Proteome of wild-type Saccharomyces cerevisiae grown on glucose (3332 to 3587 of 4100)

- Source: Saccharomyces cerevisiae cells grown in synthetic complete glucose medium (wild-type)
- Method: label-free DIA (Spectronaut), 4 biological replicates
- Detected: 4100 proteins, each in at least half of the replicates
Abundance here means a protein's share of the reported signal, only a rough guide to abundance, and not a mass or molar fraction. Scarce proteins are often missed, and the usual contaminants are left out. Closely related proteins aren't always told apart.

gene	share (ppm)
YLL032C	6.4
MRPS35	6.3
MNT3	6.3
YMR31	6.3
FMP32	6.3
KCS1	6.3
PAH1	6.3
PFS2	6.3
SKG1	6.3
PRP18	6.3
PHA2	6.3
GIS1	6.3
MTC5	6.3
CIK1	6.3
DGA1	6.2
KTR7	6.2
INM2	6.2
BRN1	6.2
SOK1	6.2
ULP1	6.2
VMA16	6.2
SRN2	6.2
SKG3	6.2
DCW1	6.2
ADI1	6.2
YUR1	6.2
SND1	6.2
SQS1	6.2
MFB1	6.2
MSL5	6.2
MKK2	6.2
SAD1	6.1
UIP3	6.1
YBR197C	6.1
MRS1	6.1
RNY1	6.1
GEP4	6.1
MCM21	6.1
BIG1	6.1
SNU71	6.1
PRP22	6.1
VHS2	6.1
YBR071W	6.1
YFH7	6.1
BIK1	6.1
YNL011C	6.1
EAF6	6.1
BFA1	6.1
DIG2	6.1
YER079W	6.1
STU1	6.1
NPP1	6
TAH1	6
HSV2	6
RPM2	6
CTK3	6
ORC6	6
YBR225W	6
PCL6	6
BCH2	6
HUA1	6
MOB2	6
AIM34	6
EAF3	6
SPL2	5.9
SNF8	5.9
AHC1	5.9
HSH49	5.9
SAW1	5.9
IMO32	5.9
OTU2	5.9
PEX31	5.9
PEX15	5.9
TFC1	5.9
HAA1	5.9
FEX1/FEX2	5.9
RIF1	5.9
YDR415C	5.9
YGL114W	5.9
YDL183C	5.9
FPS1	5.8
FUB1	5.8
GRS2	5.8
ATG44	5.8
PRP40	5.8
MPS3	5.8
SAP1	5.8
YSH1	5.8
IOC4	5.8
YDL180W	5.8
SNZ3/SNZ2	5.8
FLC1	5.8
JAC1	5.8
BRR1	5.8
SAN1	5.8
CNM67	5.8
DHR2	5.8
DCK1	5.8
AIM39	5.8
SOG2	5.8
SAS4	5.8
EFM2	5.7
IRE1	5.7
TFC6	5.7
PET100	5.7
SLI1	5.7
STE13	5.7
PDP3	5.7
PRP21	5.7
MHT1	5.7
TRE2	5.7
CWC23	5.7
RAD5	5.7
FMO1	5.7
MED11	5.7
BEM3	5.7
PMD1	5.7
PFA4	5.7
PIB1	5.7
PSR2	5.7
HIR3	5.6
TFC3	5.6
ILM1	5.6
SRL2	5.6
SPT2	5.6
SAK1	5.6
OKP1	5.6
MIG1	5.6
MMT2	5.6
RIM15	5.6
TPO2	5.6
GLN3	5.6
BCK2	5.6
MSK1	5.6
PRP39	5.6
OTU1	5.5
CTR1	5.5
ICP55	5.5
STE7	5.5
YML018C	5.5
UBP7	5.5
BET4	5.5
YLR352W	5.5
SPT3	5.5
YAE1	5.5
PRP46	5.5
BUD22	5.5
MEC1	5.5
MST28/MST27	5.5
RTC5	5.5
MRPL9	5.5
CWC27	5.5
RIB2	5.5
RIC1	5.5
UBC8	5.5
ATG38	5.5
ATG13	5.4
MLH1	5.4
TRS85	5.4
STP22	5.4
BTS1	5.4
NUR1	5.4
PFA3	5.4
SPS19	5.4
COQ3	5.4
RAD2	5.4
MSE1	5.4
WSC2	5.4
BUL2	5.3
MSL1	5.3
FAR11	5.3
CUS1	5.3
ISC1	5.3
PPH3	5.3
RRT8	5.3
RSM22	5.3
CTI6	5.3
CUS2	5.3
CPR4	5.3
RAD7	5.3
DML1	5.3
SAF1	5.2
YMR087W	5.2
ZDS1	5.2
SCD5	5.2
GYP7	5.2
FRT1	5.2
OPT1	5.2
KRE28	5.2
CCM1	5.2
ALY1	5.2
CCH1	5.2
YNR048W	5.2
SNP1	5.2
SWI4	5.2
FKH2	5.2
NSE4	5.2
OXA1	5.1
CRZ1	5.1
PRM5	5.1
LCB5	5.1
SAC3	5.1
PML1	5.1
TIM11	5.1
CIN8	5.1
XBP1	5.1
OGG1	5.1
JNM1	5.1
NPR3	5.1
EDC1	5.1
YPL247C	5.1
YGR127W	5.1
YKU70	5.1
CDC7	5.1
CIN2	5.1
TRS33	5.1
KAR4	5.1
CRG1	5.1
RTK1	5.1
NAF1	5.1
ODC1	5.1
ATP25	5.1
YEL1	5
UME6	5
ECM15	5
CBP2	5
BUD2	5
SFP1	5
RMD1	5
RAV2	5
MAD2	5
BCK1	5
JEM1	5
MGL2	5
DSS1	5
LAS21	5
WHI4	5
MTF2	5
ACK1	5
YDR444W	4.9
AAR2	4.9
SSN3	4.9
LGE1	4.9
BET5	4.9
CRM2	4.9
AGP2	4.9
PEX4	4.9
KAR3	4.9
TEX1	4.9
CEF1	4.9
GEF1	4.9
SLD5	4.9
RAD18	4.9
STP1	4.8
HAP5	4.8
YPR147C	4.8